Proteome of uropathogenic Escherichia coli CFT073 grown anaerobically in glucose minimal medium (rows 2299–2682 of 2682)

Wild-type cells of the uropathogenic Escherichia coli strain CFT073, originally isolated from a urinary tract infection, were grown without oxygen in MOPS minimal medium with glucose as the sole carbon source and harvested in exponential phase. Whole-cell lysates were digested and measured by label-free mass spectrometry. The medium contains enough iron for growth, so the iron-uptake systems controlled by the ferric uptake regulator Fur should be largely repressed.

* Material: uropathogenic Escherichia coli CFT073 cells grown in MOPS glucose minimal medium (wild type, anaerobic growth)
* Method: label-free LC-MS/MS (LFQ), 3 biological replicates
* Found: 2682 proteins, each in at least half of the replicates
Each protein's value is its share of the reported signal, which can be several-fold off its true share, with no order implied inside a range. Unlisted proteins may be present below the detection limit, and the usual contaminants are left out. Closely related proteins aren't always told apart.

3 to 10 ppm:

* acpH
* ahr
* appA
* borD
* c0292
* c0318
* c0321
* c1188
* c1202
* c1410
* c1500
* c1761
* c1935
* c2457
* c2467
* c3148
* c3610
* c3674
* c3736
* c3771
* c4548
* c4779
* cecR
* chaB
* chaC
* chbG
* cho
* clcA
* csgG
* cueR
* dgcM
* entB
* evgA
* fadH
* fdoG
* fliG
* glpD
* gltJ
* gntK
* hipA
* hiuH
* holB
* hybD
* hyi
* idi
* ilvY
* malI
* mdaB
* nadD
* nanY
* napC
* narJ
* nhaR
* nikC
* nudK
* ogt
* ompX
* opgE
* paaX
* papX
* phnB
* phoH
* plsY
* prpC
* prpE
* rbbA
* rbsA
* rimL
* rmf
* rpoH
* rsxB
* sdaC
* sdhC
* sitA
* thiQ
* torS
* tusC
* tusD
* tusE
* uidA
* ulaG
* xerD
* yaeQ
* ybcH
* ybgF
* ybhP
* ybjN
* ydjG
* yedJ
* yedP
* yfeA
* yfiC
* ygaC
* ygjP
* yhfG
* yhfW
* yjjJ
* ymbA
* ypfI
* yqiB
* ytjB

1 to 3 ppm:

* aceK
* acrR
* ade
* adiA
* araA
* araC
* argT
* atoC
* bioD
* bsmA
* btsS
* c0307
* c0330
* c0409
* c0426
* c0929
* c1201
* c1234
* c1462
* c1501
* c1536
* c2059
* c2348
* c2439
* c2452
* c2495
* c2524
* c3200
* c3506
* c3510
* c3652
* c3803
* c4179
* c4277
* c4278
* c4483
* c4761
* c4769
* cadA
* celF
* chuY
* cirA
* citX
* clpS
* csdE
* cynR
* cyoB
* dgcI
* dgcJ
* dmlA
* dmsD
* dosC
* ecpE
* elaA
* exbD
* fdnH
* fhuA
* fhuC
* fhuD
* flgE
* flu
* ftnB
* ftsW
* fxsA
* galP
* gatY
* glxK
* guaD
* hcxB
* hipB
* hlyB
* hpf
* hsdS
* ibpB
* inaA
* insE7/insE6/insE5/…
* iroD
* iscX
* ispF
* iucC
* kduI
* kefB
* loiP
* lsrB
* lsrF
* lysR
* marR
* mchF
* mdtC
* mepS
* mipA
* moaD
* modC
* mpaA
* mqo
* mrr
* nanK
* napB
* narK
* nfsB
* nhoA
* nrdF
* pabA
* pasT
* pdeI
* pgpB
* pgtC
* pgtP
* phnO
* phoA
* potC
* priB
* ptrB
* puuC
* rihB
* rihC
* rppH
* rseC
* rsmJ
* rsxD
* rtcB
* sdiA
* selU
* sfaD
* tar
* treC
* tusB
* ulaB
* ulaD
* vsr
* wecD
* yafH
* yafS
* yaiA
* ybaA
* ybhS
* ybiK
* ybiO
* ybiX
* ycfL
* ycgJ
* ychA
* yciY
* ydcA
* ydcJ
* ydeJ
* ydhS
* ydhX
* ydiO
* yejB
* yejE
* yejG
* yfbS
* yfdH
* yfeC
* yfeD
* yfiL
* yfiP
* ygiS
* yhbP
* yheV
* yidQ
* yieE
* yigZ
* yihG
* yjiG
* ykgF
* ylaB
* ylaC
* ymgG
* ynfC
* ynjB
* yoaC
* yoaF
* yobH
* yodC
* ypfM
* yqeB
* yqjH
* yqjK
* yrfE

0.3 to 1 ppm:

* arfB
* betT
* bioC
* c1576
* c1583
* c2419
* c2482
* c3203
* c3681
* cheZ
* chuT
* cobT
* curA
* dam
* dinJ
* entH
* eutB
* eutM
* evgS
* feoC
* fepA
* fimH
* gadW
* gatA
* glgS
* glpE
* hcp
* hmuV
* hscB
* hyaF
* iroE
* iroN
* mchD
* mchE
* mepH
* mltD
* mmuM
* moaA
* nrdE
* nrfC
* pdxY
* pgpC
* prpB
* sanA
* sat
* selO
* sitB
* sufE
* tadA
* tsr
* waaB
* waaY
* waaZ
* wbbK
* yacL
* ybdZ
* ybiJ
* ycaL
* ycdI
* yciR
* ydcT
* yddB
* yeaC
* yehX
* yffS
* ygfA
* yhhJ
* yjaA
* yjhU
* ykgI
* yliI

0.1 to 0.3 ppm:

* appC
* argF
* c2423
* c3770
* c3774
* chuA
* chuW
* codB
* dctR
* fecB
* fiu
* gatC
* gatD
* glxR
* iroB
* iucB
* lsrG
* puuD
* rpiB
* trhO
* wbbI
* yahD
* ybiU
* yddA
* yqeF

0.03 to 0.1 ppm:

* fecA
* fecR
* fes
* glf
* hsdM
* mchC